Title: UDP-N-acetylmuramic acid

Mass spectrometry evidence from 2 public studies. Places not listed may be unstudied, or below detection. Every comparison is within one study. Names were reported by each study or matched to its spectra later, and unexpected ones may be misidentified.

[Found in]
cultured cells (Bacillus subtilis); 1 study
cultured cells (Synechococcus elongatus); 1 study

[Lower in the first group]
Bacillus subtilis mneP mneS mutant cells grown in LB | 0.15 mM MnCl2 vs untreated | 16-fold (n=3)
Bacillus subtilis yqgC sodA double mutant cells grown in LB | 0.15 mM MnCl2 vs untreated | 4.8-fold (n=3)
Bacillus subtilis yqgC sodA double mutant cells grown in LB vs Bacillus subtilis CU1065 cells grown in LB | yqgC sodA mutant vs wild type, both with 0.15 mM MnCl2 | 3.1-fold (n=3)